# ptena (Phosphatidylinositol 3,4,5-trisphosphate 3-phosphatase and dual-specificity protein phosphatase PTEN) in Danio rerio [A0A8M1PHN1]

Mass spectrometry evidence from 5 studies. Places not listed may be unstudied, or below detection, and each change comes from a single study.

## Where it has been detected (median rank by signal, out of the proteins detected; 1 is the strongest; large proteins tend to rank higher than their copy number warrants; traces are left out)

larval trunk; no. 2400 of 6800 (1 study)
larva; no. 2300 of 6000 (1 study)
embryo; no. 2800 of 4600 (2 studies, 330 to 5300)
PAC2 cells; no. 3700 of 6400 (1 study)